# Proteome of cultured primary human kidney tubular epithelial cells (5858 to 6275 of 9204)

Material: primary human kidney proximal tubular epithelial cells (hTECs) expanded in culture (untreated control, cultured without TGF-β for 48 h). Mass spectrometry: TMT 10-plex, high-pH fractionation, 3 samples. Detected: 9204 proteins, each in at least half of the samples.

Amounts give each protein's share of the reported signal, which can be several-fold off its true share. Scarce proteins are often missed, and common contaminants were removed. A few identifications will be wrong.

  EIF1AD (Probable RNA-binding protein EIF1AD) — 19 ppm
  VPS26C (Vacuolar protein sorting-associated protein 26C) — 19 ppm
  WRB (Tail-anchored protein insertion receptor WRB) — 19 ppm
  C1orf50 (Uncharacterized protein C1orf50) — 19 ppm
  CEP135 (Centrosomal protein of 135 kDa) — 19 ppm
  STARD7 (StAR-related lipid transfer protein 7, mitochondrial) — 19 ppm
  TMBIM6 (Bax inhibitor 1) — 19 ppm
  BRMS1L (Breast cancer metastasis-suppressor 1-like protein) — 19 ppm
  NRDE2 (Nuclear exosome regulator NRDE2) — 19 ppm
  PRUNE1 (Exopolyphosphatase PRUNE1) — 19 ppm
  CTDSPL2 (CTD small phosphatase-like protein 2) — 19 ppm
  TRPM7 (Transient receptor potential cation channel subfamily M member 7) — 19 ppm
  DOPEY1 (Protein dopey-1) — 19 ppm
  KDM5A (Lysine-specific demethylase 5A) — 19 ppm
  NDUFA3 (NADH dehydrogenase [ubiquinone] 1 alpha subcomplex subunit 3) — 19 ppm
  CPT1C (Palmitoyl thioesterase CPT1C) — 19 ppm
  GALT (Galactose-1-phosphate uridylyltransferase) — 19 ppm
  RPP40 (Ribonuclease P protein subunit p40) — 19 ppm
  PRMT9 (Protein arginine N-methyltransferase 9) — 19 ppm
  TP53I11 (Tumor protein p53-inducible protein 11) — 19 ppm
  TTI2 (TELO2-interacting protein 2) — 19 ppm
  PXDC1 (PX domain-containing protein 1) — 19 ppm
  CREBBP (CREB-binding protein) — 19 ppm
  SOWAHC (Ankyrin repeat domain-containing protein SOWAHC) — 19 ppm
  CCDC102A (Coiled-coil domain-containing protein 102A) — 19 ppm
  SAV1 (Protein salvador homolog 1) — 19 ppm
  TBC1D16 (TBC1 domain family member 16) — 19 ppm
  MAPK10 (Mitogen-activated protein kinase 10) — 19 ppm
  ACVR1 (Activin receptor type-1) — 19 ppm
  TLR2 (Toll-like receptor 2) — 19 ppm
  CYSTM1 (Cysteine-rich and transmembrane domain-containing protein 1) — 19 ppm
  MGARP (Protein MGARP) — 19 ppm
  XXYLT1 (Xyloside xylosyltransferase 1) — 19 ppm
  GPR89B (Golgi pH regulator B) — 19 ppm
  BTBD2 (BTB/POZ domain-containing protein 2) — 19 ppm
  RAB5IF (GEL complex subunit OPTI) — 19 ppm
  PDZK1IP1 (PDZK1-interacting protein 1) — 19 ppm
  TPRKB (EKC/KEOPS complex subunit TPRKB) — 19 ppm
  R3HCC1 (R3H and coiled-coil domain-containing protein 1) — 19 ppm
  MALSU1 (Mitochondrial assembly of ribosomal large subunit protein 1) — 19 ppm
  ZNF277 (Zinc finger protein 277) — 19 ppm
  CDK18 (Cyclin-dependent kinase 18) — 19 ppm
  SEMA4C (Semaphorin-4C) — 19 ppm
  ACSS1 (Acetyl-coenzyme A synthetase 2-like, mitochondrial) — 19 ppm
  CWF19L2 (CWF19-like protein 2) — 19 ppm
  VAMP5 (Vesicle-associated membrane protein 5) — 19 ppm
  CDC42EP3 (Cdc42 effector protein 3) — 19 ppm
  AOX1 (Aldehyde oxidase) — 18 ppm
  NECAP1 (Adaptin ear-binding coat-associated protein 1) — 18 ppm
  YIPF5 (Protein YIPF5) — 18 ppm
  ZNF830 (Zinc finger protein 830) — 18 ppm
  NUDT1 (Oxidized purine nucleoside triphosphate hydrolase) — 18 ppm
  ISCU (Iron-sulfur cluster assembly enzyme ISCU, mitochondrial) — 18 ppm
  AP5B1 (AP-5 complex subunit beta-1) — 18 ppm
  UQCR10 (Cytochrome b-c1 complex subunit 9) — 18 ppm
  ACOX2 (Peroxisomal acyl-coenzyme A oxidase 2) — 18 ppm
  TTC8 (Tetratricopeptide repeat protein 8) — 18 ppm
  KCTD5 (BTB/POZ domain-containing protein KCTD5) — 18 ppm
  CLTCL1 (Clathrin heavy chain 2) — 18 ppm
  NSMCE2 (E3 SUMO-protein ligase NSE2) — 18 ppm
  GINM1 (Glycoprotein integral membrane protein 1) — 18 ppm
  SMIM12 (Small integral membrane protein 12) — 18 ppm
  SYNE3 (Nesprin-3) — 18 ppm
  TAF6L (TAF6-like RNA polymerase II p300/CBP-associated factor-associated factor 65 kDa subunit 6L) — 18 ppm
  PJA2 (E3 ubiquitin-protein ligase Praja-2) — 18 ppm
  SERPINI1 (Neuroserpin) — 18 ppm
  FBXO6 (F-box only protein 6) — 18 ppm
  SLC39A6 (Zinc transporter ZIP6) — 18 ppm
  SPP1 (Osteopontin) — 18 ppm
  SELT (Selenoprotein T) — 18 ppm
  RBFA (Putative ribosome-binding factor A, mitochondrial) — 18 ppm
  IBA57 (Iron-sulfur cluster assembly factor IBA57, mitochondrial) — 18 ppm
  SLC25A35 (Solute carrier family 25 member 35) — 18 ppm
  TTC7A (Tetratricopeptide repeat protein 7A) — 18 ppm
  THTPA (Thiamine-triphosphatase) — 18 ppm
  C12orf57 (Protein C10) — 18 ppm
  ARL6 (ADP-ribosylation factor-like protein 6) — 18 ppm
  MPP2 (MAGUK p55 subfamily member 2) — 18 ppm
  POP7 (Ribonuclease P protein subunit p20) — 18 ppm
  GSTCD (Glutathione S-transferase C-terminal domain-containing protein) — 18 ppm
  FTSJ1 (tRNA (cytidine(32)/guanosine(34)-2'-O)-methyltransferase) — 18 ppm
  SELENON (Selenoprotein N) — 18 ppm
  ANKRD26 (Ankyrin repeat domain-containing protein 26) — 18 ppm
  GARRE1 (Granule associated Rac and RHOG effector protein 1) — 18 ppm
  COL4A3 (Collagen alpha-3(IV) chain) — 18 ppm
  PIP4P2 (Type 2 phosphatidylinositol 4,5-bisphosphate 4-phosphatase) — 18 ppm
  SYTL2 (Synaptotagmin-like protein 2) — 18 ppm
  TEFM (Transcription elongation factor, mitochondrial) — 18 ppm
  EMC6 (ER membrane protein complex subunit 6) — 18 ppm
  MRPL51 (Large ribosomal subunit protein mL51) — 18 ppm
  DIXDC1 (Dixin) — 18 ppm
  HINT3 (Adenosine 5'-monophosphoramidase HINT3) — 18 ppm
  RPIA (Ribose-5-phosphate isomerase) — 18 ppm
  NDUFAF5 (Arginine-hydroxylase NDUFAF5, mitochondrial) — 18 ppm
  RNF113A (E3 ubiquitin-protein ligase RNF113A) — 18 ppm
  FBXL8 (F-box/LRR-repeat protein 8) — 18 ppm
  TSR2 (Pre-rRNA-processing protein TSR2 homolog) — 18 ppm
  ARHGEF16 (Rho guanine nucleotide exchange factor 16) — 18 ppm
  DES (Desmin) — 18 ppm
  PRKCE (Protein kinase C epsilon type) — 18 ppm
  ZNF787 (Zinc finger protein 787) — 18 ppm
  CCDC8 (Coiled-coil domain-containing protein 8) — 18 ppm
  ACBD6 (Acyl-CoA-binding domain-containing protein 6) — 18 ppm
  RBM7 (RNA-binding protein 7) — 18 ppm
  SLC66A2 (Solute carrier family 66 member 2) — 18 ppm
  ATPAF2 (ATP synthase mitochondrial F1 complex assembly factor 2) — 18 ppm
  PHF2 (Lysine-specific demethylase PHF2) — 18 ppm
  ERF (ETS domain-containing transcription factor ERF) — 18 ppm
  ARFRP1 (ADP-ribosylation factor-related protein 1) — 18 ppm
  NEK4 (Serine/threonine-protein kinase Nek4) — 18 ppm
  NFKBIE (NF-kappa-B inhibitor epsilon) — 18 ppm
  TRAF3IP1 (TRAF3-interacting protein 1) — 18 ppm
  SIK2 (Serine/threonine-protein kinase SIK2) — 18 ppm
  ZNF668 (Zinc finger protein 668) — 18 ppm
  TUSC3 (Dolichyl-diphosphooligosaccharide--protein glycosyltransferase subunit TUSC3) — 18 ppm
  OTUB2 (Ubiquitin thioesterase OTUB2) — 18 ppm
  MACROD1 (ADP-ribose glycohydrolase MACROD1) — 18 ppm
  CRISPLD2 (Cysteine-rich secretory protein LCCL domain-containing 2) — 18 ppm
  MED13 (Mediator of RNA polymerase II transcription subunit 13) — 18 ppm
  TIMP3 (Metalloproteinase inhibitor 3) — 18 ppm
  RUNX2 (Runt-related transcription factor 2) — 18 ppm
  AFG1L (AFG1-like ATPase) — 18 ppm
  POLR3D (DNA-directed RNA polymerase III subunit RPC4) — 18 ppm
  RBMS3 (RNA-binding motif, single-stranded-interacting protein 3) — 18 ppm
  CMC4 (Cx9C motif-containing protein 4) — 18 ppm
  VEZF1 (Vascular endothelial zinc finger 1) — 18 ppm
  ATG2A (Autophagy-related protein 2 homolog A) — 18 ppm
  HOOK2 (Protein Hook homolog 2) — 18 ppm
  RNLS (Renalase) — 18 ppm
  KMT2D (Histone-lysine N-methyltransferase 2D) — 18 ppm
  RASSF1 (Ras association domain-containing protein 1) — 18 ppm
  FCF1 (rRNA-processing protein FCF1 homolog) — 18 ppm
  MARK4 (MAP/microtubule affinity-regulating kinase 4) — 18 ppm
  CDC42EP2 (Cdc42 effector protein 2) — 18 ppm
  CCNL2 (Cyclin-L2) — 18 ppm
  RBMX2 (RNA-binding motif protein, X-linked 2) — 18 ppm
  NCOA6 (Nuclear receptor coactivator 6) — 18 ppm
  METTL8 (Methyltransferase-like protein 8) — 18 ppm
  MTG2 (Mitochondrial ribosome-associated GTPase 2) — 18 ppm
  LRRC14 (Leucine-rich repeat-containing protein 14) — 18 ppm
  MRAS (Ras-related protein M-Ras) — 18 ppm
  DPAGT1 (UDP-N-acetylglucosamine--dolichyl-phosphate N-acetylglucosaminephosphotransferase) — 18 ppm
  TOMM22 (Mitochondrial import receptor subunit TOM22 homolog) — 18 ppm
  GTF2IRD1 (General transcription factor II-I repeat domain-containing protein 1) — 18 ppm
  SIKE1 (Suppressor of IKBKE 1) — 18 ppm
  SPNS1 (Protein spinster homolog 1) — 18 ppm
  GSTT1 (Glutathione S-transferase theta-1) — 18 ppm
  CABIN1 (Calcineurin-binding protein cabin-1) — 18 ppm
  SREBF1 (Sterol regulatory element-binding protein 1) — 18 ppm
  SMG7 (Nonsense-mediated mRNA decay factor SMG7) — 18 ppm
  KHNYN (Protein KHNYN) — 18 ppm
  RAB6B (Ras-related protein Rab-6B) — 17 ppm
  PUS3 (tRNA pseudouridine(38/39) synthase) — 17 ppm
  NEO1 (Neogenin) — 17 ppm
  SLC25A51 (Mitochondrial nicotinamide adenine dinucleotide transporter SLC25A51) — 17 ppm
  CCDC43 (Coiled-coil domain-containing protein 43) — 17 ppm
  SPOCK1 (Testican-1) — 17 ppm
  ELP5 (Elongator complex protein 5) — 17 ppm
  RGS10 (Regulator of G-protein signaling 10) — 17 ppm
  TSSC4 (Protein TSSC4) — 17 ppm
  REXO1 (RNA exonuclease 1 homolog) — 17 ppm
  PPFIA3 (Liprin-alpha-3) — 17 ppm
  SEC11C (Signal peptidase complex catalytic subunit SEC11C) — 17 ppm
  ZWILCH (Protein zwilch homolog) — 17 ppm
  MLF2 (Myeloid leukemia factor 2) — 17 ppm
  CYRIA (CYFIP-related Rac1 interactor A) — 17 ppm
  B3GLCT (Beta-1,3-glucosyltransferase) — 17 ppm
  GOSR2 (Golgi SNAP receptor complex member 2) — 17 ppm
  ARL6IP4 (ADP-ribosylation factor-like protein 6-interacting protein 4) — 17 ppm
  C2CD2L (Phospholipid transfer protein C2CD2L) — 17 ppm
  ASB6 (Ankyrin repeat and SOCS box protein 6) — 17 ppm
  ARNT (Aryl hydrocarbon receptor nuclear translocator) — 17 ppm
  PEX13 (Peroxisomal membrane protein PEX13) — 17 ppm
  CC2D2A (Coiled-coil and C2 domain-containing protein 2A) — 17 ppm
  PUSL1 (tRNA pseudouridine synthase-like 1) — 17 ppm
  IFT22 (Intraflagellar transport protein 22 homolog) — 17 ppm
  ALG8 (Dolichyl pyrophosphate Glc1Man9GlcNAc2 alpha-1,3-glucosyltransferase) — 17 ppm
  AIF1L (Allograft inflammatory factor 1-like) — 17 ppm
  SNX15 (Sorting nexin-15) — 17 ppm
  ENTPD7 (Ectonucleoside triphosphate diphosphohydrolase 7) — 17 ppm
  FBXO21 (F-box only protein 21) — 17 ppm
  KDM4B (Lysine-specific demethylase 4B) — 17 ppm
  BLOC1S4 (Biogenesis of lysosome-related organelles complex 1 subunit 4) — 17 ppm
  DPY19L4 (Probable C-mannosyltransferase DPY19L4) — 17 ppm
  ZBTB47 (Zinc finger and BTB domain-containing protein 47) — 17 ppm
  BAZ2B (Bromodomain adjacent to zinc finger domain protein 2B) — 17 ppm
  NUFIP1 (FMR1-interacting protein NUFIP1) — 17 ppm
  NOL3 (Nucleolar protein 3) — 17 ppm
  LAMA3 (Laminin subunit alpha-3) — 17 ppm
  TMEM68 (DGAT1/2-independent enzyme synthesizing storage lipids) — 17 ppm
  AKR1B10 (Aldo-keto reductase family 1 member B10) — 17 ppm
  TRAF5 (TNF receptor-associated factor 5) — 17 ppm
  SCAPER (S phase cyclin A-associated protein in the endoplasmic reticulum) — 17 ppm
  RASSF8 (Ras association domain-containing protein 8) — 17 ppm
  RASSF4 (Ras association domain-containing protein 4) — 17 ppm
  B3GNT9 (UDP-GlcNAc:betaGal beta-1,3-N-acetylglucosaminyltransferase 9) — 17 ppm
  PDRG1 (p53 and DNA damage-regulated protein 1) — 17 ppm
  LACC1 (Purine nucleoside phosphorylase LACC1) — 17 ppm
  SFXN4 (Sideroflexin-4) — 17 ppm
  HOGA1 (4-hydroxy-2-oxoglutarate aldolase, mitochondrial) — 17 ppm
  UBL7 (Ubiquitin-like protein 7) — 17 ppm
  PGAP4 (GPI-N-acetylgalactosamine transferase PGAP4) — 17 ppm
  TGFB1 (Transforming growth factor beta-1 proprotein) — 17 ppm
  TSC22D2 (TSC22 domain family protein 2) — 17 ppm
  R3HDM1 (R3H domain-containing protein 1) — 17 ppm
  TARBP1 (tRNA (guanosine(18)-2'-O)-methyltransferase TARBP1) — 17 ppm
  FAM110B (Protein FAM110B) — 17 ppm
  TMEM65 (Transmembrane protein 65) — 17 ppm
  MRPS18C (28S ribosomal protein S18c, mitochondrial) — 17 ppm
  MRPL42 (Large ribosomal subunit protein mL42) — 17 ppm
  BBX (HMG box transcription factor BBX) — 17 ppm
  C12orf43 (Protein CUSTOS) — 17 ppm
  FAM76A (Protein FAM76A) — 17 ppm
  LMTK2 (Serine/threonine-protein kinase LMTK2) — 17 ppm
  LAMA2 (Laminin subunit alpha-2) — 17 ppm
  TIMM8A (Mitochondrial import inner membrane translocase subunit Tim8 A) — 17 ppm
  EFNB1 (Ephrin-B1) — 17 ppm
  GRK6 (G protein-coupled receptor kinase 6) — 17 ppm
  WASF1 (Actin-binding protein WASF1) — 17 ppm
  ALKBH8 (tRNA (carboxymethyluridine(34)-5-O)-methyltransferase ALKBH8) — 17 ppm
  ZNHIT2 (Zinc finger HIT domain-containing protein 2) — 17 ppm
  VMA21 (Vacuolar ATPase assembly integral membrane protein VMA21) — 17 ppm
  TMEM59 (Transmembrane protein 59) — 17 ppm
  NRP2 (Neuropilin-2) — 17 ppm
  HEG1 (Protein HEG homolog 1) — 17 ppm
  TMEM161A (Transmembrane protein 161A) — 17 ppm
  NAB2 (NGFI-A-binding protein 2) — 17 ppm
  KLHL21 (Kelch-like protein 21) — 17 ppm
  RFK (Riboflavin kinase) — 17 ppm
  NUDCD2 (NudC domain-containing protein 2) — 17 ppm
  RBIS (Ribosomal biogenesis factor) — 17 ppm
  RPS19BP1 (Active regulator of SIRT1) — 17 ppm
  SCO2 (Protein SCO2 homolog, mitochondrial) — 17 ppm
  MT1F (Metallothionein-1F) — 17 ppm
  C14orf119 (Uncharacterized protein C14orf119) — 17 ppm
  TDRKH (Tudor and KH domain-containing protein) — 17 ppm
  PDXP (Chronophin) — 17 ppm
  PPP1R14B (Protein phosphatase 1 regulatory subunit 14B) — 17 ppm
  KIAA1524 (Protein CIP2A) — 17 ppm
  UBAC2 (Ubiquitin-associated domain-containing protein 2) — 17 ppm
  IFRD1 (Interferon-related developmental regulator 1) — 17 ppm
  CNOT7 (CCR4-NOT transcription complex subunit 7) — 17 ppm
  ORMDL3 (ORM1-like protein 3) — 17 ppm
  ATP8B2 (Phospholipid-transporting ATPase ID) — 17 ppm
  TRO (Trophinin) — 17 ppm
  COQ5 (2-methoxy-6-polyprenyl-1,4-benzoquinol methylase, mitochondrial) — 17 ppm
  ADH1B (All-trans-retinol dehydrogenase [NAD(+)] ADH1B) — 17 ppm
  TRMU (Mitochondrial tRNA-specific 2-thiouridylase 1) — 17 ppm
  PRKCQ (Protein kinase C theta type) — 17 ppm
  OSBPL6 (Oxysterol-binding protein-related protein 6) — 17 ppm
  ITPK1 (Inositol-tetrakisphosphate 1-kinase) — 17 ppm
  GALNT6 (Polypeptide N-acetylgalactosaminyltransferase 6) — 17 ppm
  G6PC3 (Glucose-6-phosphatase 3) — 17 ppm
  TSPAN14 (Tetraspanin) — 17 ppm
  MSANTD2 (Myb/SANT-like DNA-binding domain-containing protein 2) — 17 ppm
  ALS2CL (ALS2 C-terminal-like protein) — 17 ppm
  SURF1 (Surfeit locus protein 1) — 17 ppm
  MMTAG2 (Multiple myeloma tumor-associated protein 2) — 17 ppm
  STAP2 (Signal-transducing adaptor protein 2) — 17 ppm
  ZFP82 (Zinc finger protein 82 homolog) — 17 ppm
  KCTD4 (BTB/POZ domain-containing protein KCTD4) — 17 ppm
  SUDS3 (Sin3 histone deacetylase corepressor complex component SDS3) — 17 ppm
  TIMM23 (Mitochondrial import inner membrane translocase subunit Tim23) — 17 ppm
  FOXO3 (Forkhead box protein O3) — 17 ppm
  TMEM119 (Transmembrane protein 119) — 17 ppm
  GSE1 (Genetic suppressor element 1) — 17 ppm
  IFT43 (Intraflagellar transport protein 43 homolog) — 17 ppm
  FAM32A (Protein FAM32A) — 17 ppm
  CEMIP (Cell migration-inducing and hyaluronan-binding protein) — 17 ppm
  NEK6 (Serine/threonine-protein kinase Nek6) — 17 ppm
  SLC12A6 (Solute carrier family 12 member 6) — 17 ppm
  TSEN2 (tRNA-splicing endonuclease subunit Sen2) — 17 ppm
  RNF181 (E3 ubiquitin-protein ligase RNF181) — 17 ppm
  STRADA (STE20-related kinase adapter protein alpha) — 17 ppm
  DYNLT1 (Dynein light chain Tctex-type 1) — 17 ppm
  UCK2 (Uridine-cytidine kinase 2) — 17 ppm
  KCTD9 (BTB/POZ domain-containing protein KCTD9) — 17 ppm
  TMEM259 (Membralin) — 17 ppm
  TATDN3 (Deoxyribonuclease TATDN3) — 17 ppm
  MTRES1 (Mitochondrial transcription rescue factor 1) — 17 ppm
  PTGS1 (Prostaglandin G/H synthase 1) — 17 ppm
  ARL15 (ADP-ribosylation factor-like protein 15) — 17 ppm
  ARL6IP6 (ADP-ribosylation factor-like protein 6-interacting protein 6) — 17 ppm
  NFATC4 (Nuclear factor of activated T-cells, cytoplasmic 4) — 16 ppm
  PGPEP1 (Pyroglutamyl-peptidase 1) — 16 ppm
  ARV1 (Protein ARV1) — 16 ppm
  NTM (Neurotrimin) — 16 ppm
  GFPT2 (Glutamine--fructose-6-phosphate aminotransferase [isomerizing] 2) — 16 ppm
  ASB8 (Ankyrin repeat and SOCS box protein 8) — 16 ppm
  FBXO2 (F-box only protein 2) — 16 ppm
  DNAAF2 (Protein kintoun) — 16 ppm
  CCDC59 (Thyroid transcription factor 1-associated protein 26) — 16 ppm
  ATF6 (Cyclic AMP-dependent transcription factor ATF-6 alpha) — 16 ppm
  ITPKC (Inositol-trisphosphate 3-kinase C) — 16 ppm
  KIF11 (Kinesin-like protein KIF11) — 16 ppm
  SYT11 (Synaptotagmin-11) — 16 ppm
  SPPL2B (Signal peptide peptidase-like 2B) — 16 ppm
  EXOSC5 (Exosome complex component RRP46) — 16 ppm
  RYBP (RING1 and YY1-binding protein) — 16 ppm
  PTPN3 (Tyrosine-protein phosphatase non-receptor type 3) — 16 ppm
  BRAT1 (Integrator complex assembly factor BRAT1) — 16 ppm
  TRAPPC2L (Trafficking protein particle complex subunit 2-like protein) — 16 ppm
  RABAC1 (Prenylated Rab acceptor protein 1) — 16 ppm
  UTP23 (rRNA-processing protein UTP23 homolog) — 16 ppm
  NSMCE4A (Non-structural maintenance of chromosomes element 4 homolog A) — 16 ppm
  REST (RE1-silencing transcription factor) — 16 ppm
  SGF29 (SAGA-associated factor 29) — 16 ppm
  ECHDC3 (Enoyl-CoA hydratase domain-containing protein 3, mitochondrial) — 16 ppm
  C3 (Complement C3) — 16 ppm
  GNPTG (N-acetylglucosamine-1-phosphotransferase subunit gamma) — 16 ppm
  FNTB (Protein farnesyltransferase subunit beta) — 16 ppm
  L1RE1 (LINE-1 retrotransposable element ORF1 protein) — 16 ppm
  FXN (Frataxin, mitochondrial) — 16 ppm
  CCDC127 (Coiled-coil domain-containing protein 127) — 16 ppm
  PPM1E (Protein phosphatase 1E) — 16 ppm
  RWDD2B (RWD domain-containing protein 2B) — 16 ppm
  WDR89 (WD repeat-containing protein 89) — 16 ppm
  FHIP1A (FHF complex subunit HOOK-interacting protein 1A) — 16 ppm
  ZNF587 (Zinc finger protein 587) — 16 ppm
  DMWD (Dystrophia myotonica WD repeat-containing protein) — 16 ppm
  SUMO3 (Small ubiquitin-related modifier 3) — 16 ppm
  PPP3CB (Serine/threonine-protein phosphatase 2B catalytic subunit beta isoform) — 16 ppm
  AMACR (Alpha-methylacyl-CoA racemase) — 16 ppm
  C1orf52 (UPF0690 protein C1orf52) — 16 ppm
  OFD1 (Oral-facial-digital syndrome 1 protein) — 16 ppm
  PTCD2 (Pentatricopeptide repeat-containing protein 2, mitochondrial) — 16 ppm
  PIP4P1 (Type 1 phosphatidylinositol 4,5-bisphosphate 4-phosphatase) — 16 ppm
  EXOSC4 (Exosome complex component RRP41) — 16 ppm
  FOLR1 (Folate receptor alpha) — 16 ppm
  PFKFB4 (6-phosphofructo-2-kinase/fructose-2,6-bisphosphatase 4) — 16 ppm
  MITD1 (MIT domain-containing protein 1) — 16 ppm
  ATG101 (Autophagy-related protein 101) — 16 ppm
  TRIM11 (E3 ubiquitin-protein ligase TRIM11) — 16 ppm
  MTFP1 (Mitochondrial fission process protein 1) — 16 ppm
  MRPL34 (Large ribosomal subunit protein bL34m) — 16 ppm
  CENPE (Centromere-associated protein E) — 16 ppm
  ARID4A (AT-rich interactive domain-containing protein 4A) — 16 ppm
  MED13L (Mediator of RNA polymerase II transcription subunit 13-like) — 16 ppm
  C12orf45 (NOP protein chaperone 1) — 16 ppm
  KIAA0930 (Uncharacterized protein KIAA0930) — 16 ppm
  APOL1 (Apolipoprotein L1) — 16 ppm
  TOPAZ1 (Protein TOPAZ1) — 16 ppm
  SELENOW (Selenoprotein W) — 16 ppm
  MUL1 (Mitochondrial ubiquitin ligase activator of NFKB 1) — 16 ppm
  MTHFSD (Methenyltetrahydrofolate synthase domain-containing protein) — 16 ppm
  CERS6 (Ceramide synthase 6) — 16 ppm
  CGAS (Cyclic GMP-AMP synthase) — 16 ppm
  LMBRD2 (G-protein coupled receptor-associated protein LMBRD2) — 16 ppm
  AMMECR1L (AMMECR1-like protein) — 16 ppm
  FBXW8 (F-box/WD repeat-containing protein 8) — 16 ppm
  RIC8B (Chaperone Ric-8B) — 16 ppm
  JMJD1C (Probable JmjC domain-containing histone demethylation protein 2C) — 16 ppm
  ABT1 (Activator of basal transcription 1) — 16 ppm
  STOML1 (Stomatin-like protein 1) — 16 ppm
  CELSR1 (Cadherin EGF LAG seven-pass G-type receptor 1) — 16 ppm
  BAK1 (Bcl-2 homologous antagonist/killer) — 16 ppm
  SLC7A11 (Cystine/glutamate transporter) — 16 ppm
  RFX5 (DNA-binding protein RFX5) — 16 ppm
  TDG (G/T mismatch-specific thymine DNA glycosylase) — 16 ppm
  TM2D3 (TM2 domain-containing protein 3) — 16 ppm
  PTS (6-pyruvoyl tetrahydrobiopterin synthase) — 16 ppm
  UNC93B1 (Protein unc-93 homolog B1) — 16 ppm
  CCNYL1 (Cyclin-Y-like protein 1) — 16 ppm
  MCOLN1 (Mucolipin-1) — 16 ppm
  CTNNA2 (Catenin alpha-2) — 16 ppm
  KIF7 (Kinesin-like protein KIF7) — 16 ppm
  ROBO1 (Roundabout homolog 1) — 16 ppm
  DOCK2 (Dedicator of cytokinesis protein 2) — 16 ppm
  NACAD (NAC-alpha domain-containing protein 1) — 16 ppm
  ZBTB4 (Zinc finger and BTB domain-containing protein 4) — 16 ppm
  KLHL8 (Kelch-like protein 8) — 16 ppm
  RNF169 (E3 ubiquitin-protein ligase RNF169) — 16 ppm
  MED22 (Mediator of RNA polymerase II transcription subunit 22) — 16 ppm
  PLEKHB2 (Pleckstrin homology domain-containing family B member 2) — 16 ppm
  HYCC1 (Hyccin) — 16 ppm
  SV2A (Synaptic vesicle glycoprotein 2A) — 16 ppm
  XYLT2 (Xylosyltransferase 2) — 16 ppm
  BOLA2-SMG1P6 (BOLA2-SMG1P6 readthrough) — 16 ppm
  TRIM55 (Tripartite motif-containing protein 55) — 16 ppm
  POP4 (Ribonuclease P protein subunit p29) — 16 ppm
  EFEMP2 (EGF-containing fibulin-like extracellular matrix protein 2) — 16 ppm
  SEPSECS (O-phosphoseryl-tRNA(Sec) selenium transferase) — 16 ppm
  CAMSAP3 (Calmodulin-regulated spectrin-associated protein 3) — 16 ppm
  ZNF143 (Zinc finger protein 143) — 16 ppm
  SPICE1 (Spindle and centriole-associated protein 1) — 16 ppm
  AGAP1 (Arf-GAP with GTPase, ANK repeat and PH domain-containing protein 1) — 16 ppm
  ENTPD6 (Ectonucleoside triphosphate diphosphohydrolase 6) — 16 ppm
  C2CD2 (C2 domain-containing protein 2) — 16 ppm
  NEK3 (Serine/threonine-protein kinase Nek3) — 16 ppm
  ADAMTS5 (A disintegrin and metalloproteinase with thrombospondin motifs 5) — 16 ppm
  KCTD3 (BTB/POZ domain-containing protein KCTD3) — 16 ppm
  SH3RF1 (E3 ubiquitin-protein ligase SH3RF1) — 16 ppm
  FBXL6 (F-box/LRR-repeat protein 6) — 16 ppm
  NPRL2 (GATOR1 complex protein NPRL2) — 16 ppm
  TRAK2 (Trafficking kinesin-binding protein 2) — 16 ppm
  RPP25L (Ribonuclease P protein subunit p25-like protein) — 16 ppm
  SLC1A1 (Excitatory amino acid transporter 3) — 16 ppm
  ERCC6L (DNA excision repair protein ERCC-6-like) — 16 ppm
  S100A4 (Protein S100-A4) — 16 ppm
  GPN1 (GPN-loop GTPase 1) — 16 ppm
  RNF10 (E3 ubiquitin-protein ligase RNF10) — 16 ppm
  USP38 (Ubiquitin carboxyl-terminal hydrolase 38) — 16 ppm
  SRXN1 (Sulfiredoxin-1) — 16 ppm
  ABHD13 (Protein ABHD13) — 16 ppm
  RAC2 (Ras-related C3 botulinum toxin substrate 2) — 16 ppm
  DROSHA (Ribonuclease 3) — 16 ppm
  EXT1 (Exostosin-1) — 16 ppm
  GYPC (Glycophorin-C) — 15 ppm
  TTC39A (Tetratricopeptide repeat protein 39A) — 15 ppm
  MCRS1 (Microspherule protein 1) — 15 ppm
  LYSMD2 (LysM and putative peptidoglycan-binding domain-containing protein 2) — 15 ppm
  HIRA (Protein HIRA) — 15 ppm
  NAA20 (N-alpha-acetyltransferase 20) — 15 ppm
  PHACTR2 (Phosphatase and actin regulator) — 15 ppm
  NABP1 (SOSS complex subunit B2) — 15 ppm
  CADM4 (Cell adhesion molecule 4) — 15 ppm
  SLC41A3 (Solute carrier family 41 member 3) — 15 ppm
  PROCR (Endothelial protein C receptor) — 15 ppm